26S proteasome regulatory subunit (TGGT1_228210) in Toxoplasma gondii

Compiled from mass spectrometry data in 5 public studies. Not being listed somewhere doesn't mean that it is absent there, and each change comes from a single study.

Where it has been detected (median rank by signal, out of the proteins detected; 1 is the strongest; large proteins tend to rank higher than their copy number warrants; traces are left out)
- tachyzoites: no. 590 of 4400 (3 studies, 530 to 620)
- cultured cells: no. 540 of 2600 (1 study)

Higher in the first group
- cultured human cells | Toxoplasma gondii infection vs uninfected | quantified only in infected (n=6)